PITPNB, Phosphatidylinositol transfer protein beta isoform in Felis catus

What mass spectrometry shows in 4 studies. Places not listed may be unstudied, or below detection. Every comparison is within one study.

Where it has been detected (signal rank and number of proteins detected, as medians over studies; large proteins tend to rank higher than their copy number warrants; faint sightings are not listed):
• renal cortex  no. 770 of 2600 (1 study)
• oocytes  no. 1100 of 3200 (1 study)
• skeletal muscle  no. 1000 of 2100 (1 study)
• blood serum  no. 1000 of 1600 (1 study)
• renal medulla  no. 1300 of 2400 (1 study)